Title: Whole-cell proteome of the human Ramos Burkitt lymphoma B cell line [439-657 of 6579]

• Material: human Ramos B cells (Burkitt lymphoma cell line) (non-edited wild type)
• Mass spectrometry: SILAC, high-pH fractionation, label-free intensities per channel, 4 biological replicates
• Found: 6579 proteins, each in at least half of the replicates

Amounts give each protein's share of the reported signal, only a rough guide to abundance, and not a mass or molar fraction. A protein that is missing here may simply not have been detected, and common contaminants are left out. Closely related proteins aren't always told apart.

439. RBBP4 | 0.044%
440. GSTO1 | 0.044%
441. DDX6 | 0.044%
442. HUWE1 | 0.044%
443. CYCS | 0.044%
444. ETFA | 0.044%
445. RPA1 | 0.044%
446. NUDC | 0.044%
447. PFKP | 0.043%
448. GFPT1 | 0.043%
449. UBE2N/UBE2NL | 0.043%
450. U2AF2 | 0.043%
451. EIF4G2 | 0.043%
452. RBBP7 | 0.043%
453. BLVRB | 0.043%
454. UBA2 | 0.043%
455. RPL26 | 0.043%
456. EIF3D | 0.042%
457. BCAT1 | 0.042%
458. TPD52 | 0.042%
459. ERP44 | 0.042%
460. SRSF7 | 0.042%
461. SERPINB9 | 0.042%
462. HSP90AB2P | 0.042%
463. AP1B1 | 0.041%
464. DEK | 0.041%
465. ESD | 0.041%
466. NSUN2 | 0.041%
467. CALU | 0.041%
468. TXNRD1 | 0.041%
469. APEX1 | 0.041%
470. FARSA | 0.041%
471. RAB7A | 0.041%
472. DUT | 0.041%
473. RPS15 | 0.041%
474. CAPRIN1 | 0.041%
475. RPL32 | 0.041%
476. CD38 | 0.041%
477. HADHB | 0.04%
478. AKR1B1 | 0.04%
479. RBM14 | 0.04%
480. RPL22 | 0.04%
481. SRRM2 | 0.04%
482. HNRNPA0 | 0.04%
483. SAR1A | 0.04%
484. TRA2B | 0.04%
485. USP5 | 0.04%
486. SRM | 0.039%
487. RECQL | 0.039%
488. USO1 | 0.039%
489. PYCR1 | 0.039%
490. COX5A | 0.039%
491. EIF3E | 0.039%
492. H1-5 | 0.039%
493. DNM1L | 0.039%
494. ACACA | 0.039%
495. DIS3 | 0.039%
496. UPF1 | 0.039%
497. PSMB4 | 0.039%
498. RPS27L | 0.039%
499. HPRT1 | 0.039%
500. BANF1 | 0.039%
501. RPS26/RPS26P11 | 0.039%
502. CTPS1 | 0.039%
503. RPL38 | 0.038%
504. MYL12A/MYL12B/MYL9 | 0.038%
505. PNPT1 | 0.038%
506. PSMD12 | 0.038%
507. ST13/ST13P4 | 0.038%
508. TARS1 | 0.038%
509. HNRNPDL | 0.038%
510. QARS1 | 0.038%
511. COPE | 0.038%
512. ALDH2 | 0.038%
513. RPL35A | 0.038%
514. HCLS1 | 0.038%
515. DLAT | 0.038%
516. UBR4 | 0.038%
517. RPL24 | 0.037%
518. BPNT1 | 0.037%
519. CAT | 0.037%
520. BLMH | 0.037%
521. SEPTIN7 | 0.037%
522. SDHA | 0.037%
523. PTPRC | 0.037%
524. IPO4 | 0.037%
525. IDE | 0.037%
526. HSPA1B/HSPA1A | 0.037%
527. THRAP3 | 0.037%
528. ATP5PB | 0.037%
529. RTRAF | 0.037%
530. MACROH2A1 | 0.037%
531. PSMD7 | 0.036%
532. EIF3H | 0.036%
533. HEATR1 | 0.036%
534. ATP6V1A | 0.036%
535. ADAR | 0.036%
536. NAT10 | 0.036%
537. GOT1 | 0.036%
538. ATAD3A | 0.036%
539. ACAA2 | 0.036%
540. PTMA | 0.036%
541. CDC42 | 0.036%
542. UQCRFS1 | 0.036%
543. HNRNPH3 | 0.036%
544. KPNA2 | 0.036%
545. ARPC4 | 0.036%
546. LARP1 | 0.036%
547. RANGAP1 | 0.036%
548. ABCF2 | 0.035%
549. SNRPB/SNRPN | 0.035%
550. DOCK2 | 0.035%
551. APRT | 0.035%
552. TRIM4 | 0.035%
553. H3C1 | 0.035%
554. PRDX4 | 0.035%
555. POLR2A | 0.035%
556. SMC3 | 0.035%
557. SEPTIN2 | 0.035%
558. DNAJA1 | 0.035%
559. ISG20 | 0.035%
560. HMGCS1 | 0.035%
561. SRPRA | 0.035%
562. SMC1A | 0.035%
563. EIF5 | 0.035%
564. API5 | 0.035%
565. TIMM44 | 0.035%
566. ECH1 | 0.035%
567. CSK | 0.035%
568. AIFM1 | 0.035%
569. PSMB2 | 0.034%
570. PRMT5 | 0.034%
571. SRSF2 | 0.034%
572. ANP32E | 0.034%
573. PCMT1 | 0.034%
574. NUP210 | 0.034%
575. UBE2L3 | 0.034%
576. RPL28 | 0.034%
577. ETFB | 0.034%
578. KIF5B | 0.034%
579. RPL19 | 0.034%
580. PSMB8 | 0.034%
581. MTHFD2 | 0.034%
582. RBM39 | 0.033%
583. SF3A3 | 0.033%
584. MSH2 | 0.033%
585. SRRT | 0.033%
586. NUDT5 | 0.033%
587. VPS35 | 0.033%
588. PRKCSH | 0.033%
589. SEPTIN9 | 0.033%
590. SEPTIN6 | 0.033%
591. ARPC1B | 0.033%
592. SNRPA1 | 0.033%
593. ABCF1 | 0.033%
594. ARPC3 | 0.033%
595. CKAP4 | 0.033%
596. DDX46 | 0.033%
597. PSMD6 | 0.032%
598. MYO1G | 0.032%
599. ACTG1 | 0.032%
600. ACAT1 | 0.032%
601. PTGES3 | 0.032%
602. ARHGEF1 | 0.032%
603. HSD17B4 | 0.032%
604. LUC7L2 | 0.032%
605. SMCHD1 | 0.032%
606. MYBBP1A | 0.032%
607. SRP14 | 0.031%
608. EIF4B | 0.031%
609. HADH | 0.031%
610. ADSL | 0.031%
611. H3-7 | 0.031%
612. DPYSL2 | 0.031%
613. RPL36 | 0.031%
614. GLO1 | 0.031%
615. PCBP2 | 0.031%
616. G6PD | 0.031%
617. RPL18A | 0.031%
618. TAF15 | 0.031%
619. RPLP1 | 0.031%
620. RPL35 | 0.031%
621. TTLL12 | 0.031%
622. RCC1 | 0.031%
623. IDH3B | 0.031%
624. RFC4 | 0.031%
625. FDPS | 0.031%
626. UBA6 | 0.031%
627. DCK | 0.031%
628. SEC23B | 0.031%
629. DDX18 | 0.031%
630. DCTN1 | 0.03%
631. IDH1 | 0.03%
632. NOLC1 | 0.03%
633. CBX3 | 0.03%
634. TCERG1 | 0.03%
635. HARS1 | 0.03%
636. ERP29 | 0.03%
637. LASP1 | 0.03%
638. PSMD14 | 0.03%
639. DYNC1LI1 | 0.03%
640. ATP5PD | 0.03%
641. DNAJC7 | 0.03%
642. CPNE3 | 0.03%
643. SNRPD3 | 0.029%
644. HNRNPUL2 | 0.029%
645. MSH6 | 0.029%
646. TBCA | 0.029%
647. SNU13 | 0.029%
648. DKC1 | 0.029%
649. SAE1 | 0.029%
650. PSMD8 | 0.029%
651. GRHPR | 0.029%
652. SRI | 0.029%
653. PGM2 | 0.029%
654. ACTL6A | 0.029%
655. NUP93 | 0.029%
656. NDUFS2 | 0.029%
657. FUS | 0.029%